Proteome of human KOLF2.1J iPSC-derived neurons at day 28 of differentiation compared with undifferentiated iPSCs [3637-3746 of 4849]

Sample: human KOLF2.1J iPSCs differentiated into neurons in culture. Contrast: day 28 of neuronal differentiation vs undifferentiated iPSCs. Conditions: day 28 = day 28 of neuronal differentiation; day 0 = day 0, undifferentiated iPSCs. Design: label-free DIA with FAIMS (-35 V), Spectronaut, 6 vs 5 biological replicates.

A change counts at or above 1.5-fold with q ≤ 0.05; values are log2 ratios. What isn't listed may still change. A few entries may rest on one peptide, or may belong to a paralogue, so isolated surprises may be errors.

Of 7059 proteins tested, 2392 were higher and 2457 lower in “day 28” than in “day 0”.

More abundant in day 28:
- HGS, Hepatocyte growth factor-regulated tyrosine kinase substrate [+1.2, 6/6 agree]
- SUMF1, Formylglycine-generating enzyme [+1.2, 6/6 agree]
- SLC25A3, Solute carrier family 25 member 3 [+1.2, 6/6 agree]
- SULT1A3/SULT1A4, Sulfotransferase 1A3 [+1.2, 2/2 agree]
- GALE, UDP-glucose 4-epimerase [+1.2, 6/6 agree]
- SLC25A40, Mitochondrial glutathione transporter SLC25A40 [+1.2, 6/6 agree]
- DCUN1D3, DCN1-like protein 3 [+1.2, 6/6 agree]
- TMEM200A, Transmembrane protein 200A [+1.2, 6/6 agree]
- NDUFA9, NADH dehydrogenase [ubiquinone] 1 alpha subcomplex subunit 9, mitochondrial [+1.2, 6/6 agree]
- PC, Pyruvate carboxylase, mitochondrial [+1.2, 6/6 agree]
- RELA, Transcription factor p65 [+1.1, 6/6 agree]
- ACOT8, Acyl-coenzyme A thioesterase 8 [+1.1, 6/6 agree]
- PGRMC1, Membrane-associated progesterone receptor component 1 [+1.1, 6/6 agree]
- YWHAZ, 14-3-3 protein zeta/delta [+1.1, 6/6 agree]
- PCIF1, mRNA (2'-O-methyladenosine-N(6)-)-methyltransferase [+1.1, 6/6 agree]
- SHANK3, SH3 and multiple ankyrin repeat domains protein 3 [+1.1, 6/6 agree]
- LCMT1, Leucine carboxyl methyltransferase 1 [+1.1, 6/6 agree]
- MAPK1, Mitogen-activated protein kinase 1 [+1.1, 6/6 agree]
- AKR1A1, Aldo-keto reductase family 1 member A1 [+1.1, 6/6 agree]
- KSR1, Kinase suppressor of Ras 1 [+1.1, 6/6 agree]
- ARPC4, Actin-related protein 2/3 complex subunit 4 [+1.1, 6/6 agree]
- LIG4, DNA ligase 4 [+1.1, 6/6 agree]
- GET1-SH3BGR, Guided entry of tail-anchored proteins factor 1 [+1.1, 6/6 agree]
- YWHAH, 14-3-3 protein eta [+1.1, 6/6 agree]
- HNRNPR, Heterogeneous nuclear ribonucleoprotein R [+1.1, 6/6 agree]
- ARF4, ADP-ribosylation factor 4 [+1.1, 6/6 agree]
- NDUFB4, NADH dehydrogenase [ubiquinone] 1 beta subcomplex subunit 4 [+1.1, 5/6 agree]
- YWHAB, 14-3-3 protein beta/alpha [+1.1, 6/6 agree]
- NANS, N-acetylneuraminate-9-phosphate synthase [+1.1, 6/6 agree]
- RP2, Protein XRP2 [+1.1, 6/6 agree]
- C2CD2, C2 domain-containing protein 2 [+1.1, 6/6 agree]
- SELENBP1, Methanethiol oxidase [+1.1, 6/6 agree]
- TNFRSF10B, Tumor necrosis factor receptor superfamily member 10B [+1.1, 5/5 agree]
- ATG2B, Autophagy-related protein 2 homolog B [+1.1, 6/6 agree]
- ZNF776, Zinc finger protein 776 [+1.1, 5/5 agree]
- KDM5A, Lysine-specific demethylase 5A [+1.1, 6/6 agree]
- CRABP1, Cellular retinoic acid-binding protein 1 [+1.1, 6/6 agree]
- MINDY1, Ubiquitin carboxyl-terminal hydrolase MINDY-1 [+1.1, 4/4 agree]
- ACSF3, Malonate--CoA ligase ACSF3, mitochondrial [+1.1, 6/6 agree]
- ATP5F1A, ATP synthase F(1) complex subunit alpha, mitochondrial [+1.1, 6/6 agree]
- SSH1, Protein phosphatase Slingshot homolog 1 [+1.1, 6/6 agree]
- VPS18, Vacuolar protein sorting-associated protein 18 homolog [+1.1, 6/6 agree]
- NDUFB7, NADH dehydrogenase [ubiquinone] 1 beta subcomplex subunit 7 [+1.1, 6/6 agree]
- C2CD5, C2 domain-containing protein 5 [+1.1, 6/6 agree]
- CLASP1, CLIP-associating protein 1 [+1.1, 6/6 agree]
- GRK2, Beta-adrenergic receptor kinase 1 [+1.1, 6/6 agree]
- ATP5MF-PTCD1, Pentatricopeptide repeat-containing protein 1, mitochondrial [+1.1, 6/6 agree]
- AUH, Methylglutaconyl-CoA hydratase, mitochondrial [+1.1, 6/6 agree]
- VAMP4, Vesicle-associated membrane protein 4 [+1.1, 5/5 agree]
- LRP6, Low-density lipoprotein receptor-related protein 6 [+1.1, 4/4 agree]
- PUDP, Pseudouridine-5'-phosphatase [+1.1, 6/6 agree]
- NAV3, Neuron navigator 3 [+1.1, 6/6 agree]
- MANEAL, Glycoprotein endo-alpha-1,2-mannosidase-like protein [+1.1, 6/6 agree]
- ARF5, ADP-ribosylation factor 5 [+1.1, 6/6 agree]
- KIF3C, Kinesin-like protein [+1.1, 6/6 agree]

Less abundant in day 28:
- NBN, Nibrin [-1.0, 5/5 agree]
- FARS2, Phenylalanine--tRNA ligase, mitochondrial [-1.0, 6/6 agree]
- WWP2, NEDD4-like E3 ubiquitin-protein ligase WWP2 [-1.0, 4/5 agree]
- MAP3K1, Mitogen-activated protein kinase kinase kinase 1 [-1.0, 6/6 agree]
- SLTM, SAFB-like transcription modulator [-1.0, 6/6 agree]
- ECHDC1, Ethylmalonyl-CoA decarboxylase [-1.0, 6/6 agree]
- ALDH1B1, Aldehyde dehydrogenase X, mitochondrial [-1.0, 5/6 agree]
- USP48, Ubiquitin carboxyl-terminal hydrolase 48 [-1.0, 6/6 agree]
- ZNF8, Zinc finger protein 8 [-1.0, 4/4 agree]
- YTHDF3, YTH domain-containing family protein 3 [-1.0, 6/6 agree]
- MTF2, Metal-response element-binding transcription factor 2 [-1.0, 6/6 agree]
- PPP6R1, Serine/threonine-protein phosphatase 6 regulatory subunit 1 [-1.0, 6/6 agree]
- MRPS12, Small ribosomal subunit protein uS12m [-1.0, 2/2 agree]
- CTSL, Procathepsin L [-1.0, 6/6 agree]
- LRCH3, DISP complex protein LRCH3 [-1.0, 4/4 agree]
- MRPS27, Small ribosomal subunit protein mS27 [-1.0, 6/6 agree]
- TMF1, TATA element modulatory factor [-1.0, 6/6 agree]
- GATAD2B, Transcriptional repressor p66-beta [-1.0, 6/6 agree]
- METTL13, eEF1A lysine and N-terminal methyltransferase [-1.0, 6/6 agree]
- TAX1BP3, Tax1-binding protein 3 [-1.0, 6/6 agree]
- HPF1, Histone PARylation factor 1 [-1.0, 6/6 agree]
- COX15, Heme A synthase COX15 [-1.0, 2/2 agree]
- CBR1, Carbonyl reductase [NADPH] 1 [-1.0, 6/6 agree]
- ANO6, Anoctamin-6 [-1.0, 6/6 agree]
- CHORDC1, Cysteine and histidine-rich domain-containing protein 1 [-1.0, 6/6 agree]
- WAC, WW domain-containing adapter protein with coiled-coil [-1.0, 6/6 agree]
- USO1, General vesicular transport factor p115 [-1.0, 6/6 agree]
- ARID1A, AT-rich interactive domain-containing protein 1A [-1.0, 6/6 agree]
- SNRNP40, U5 small nuclear ribonucleoprotein 40 kDa protein [-1.0, 6/6 agree]
- ARHGEF2, Rho guanine nucleotide exchange factor 2 [-1.0, 6/6 agree]
- MRRF, Ribosome-recycling factor, mitochondrial [-1.0, 6/6 agree]
- WDR70, WD repeat-containing protein 70 [-1.0, 6/6 agree]
- TUBGCP2, Gamma-tubulin complex component 2 [-1.0, 6/6 agree]
- SRSF9, Serine/arginine-rich splicing factor 9 [-1.0, 6/6 agree]
- TIMM23/TIMM23B, Mitochondrial import inner membrane translocase subunit Tim23 [-1.0, 6/6 agree]
- XRCC6, X-ray repair cross-complementing protein 6 [-1.0, 6/6 agree]
- NSUN6, tRNA (cytosine(72)-C(5))-methyltransferase NSUN6 [-1.0, 5/6 agree]
- YIPF4, Protein YIPF4 [-1.0, 6/6 agree]
- PTGR2, Prostaglandin reductase 2 [-1.0, 5/5 agree]
- SDC1, Syndecan-1 [-1.0, 6/6 agree]
- ALG3, Dol-P-Man:Man(5)GlcNAc(2)-PP-Dol alpha-1,3-mannosyltransferase [-1.0, 2/2 agree]
- UBR2, E3 ubiquitin-protein ligase UBR2 [-1.0, 6/6 agree]
- CACNG4, Voltage-dependent calcium channel gamma-4 subunit [-1.0, 6/6 agree]
- BIN3, Bridging integrator 3 [-1.0, 5/5 agree]
- GTF3C3, General transcription factor 3C polypeptide 3 [-1.0, 6/6 agree]
- SPECC1, Cytospin-B [-1.0, 4/4 agree]
- SLC11A2, Natural resistance-associated macrophage protein 2 [-1.0, 6/6 agree]
- RPS25, Small ribosomal subunit protein eS25 [-1.0, 6/6 agree]
- EEF1B2, Elongation factor 1-beta [-1.0, 6/6 agree]
- IPO7, Importin-7 [-1.0, 6/6 agree]
- RPRD2, Regulation of nuclear pre-mRNA domain-containing protein 2 [-1.0, 6/6 agree]
- RPL39/RPL39P5, Large ribosomal subunit protein eL39 [-1.0, 6/6 agree]
- SASH1, SAM and SH3 domain-containing protein 1 [-1.0, 2/2 agree]
- SYF2, Pre-mRNA-splicing factor SYF2 [-1.0, 2/2 agree]
- CUSTOS, Protein CUSTOS [-1.0, 5/5 agree]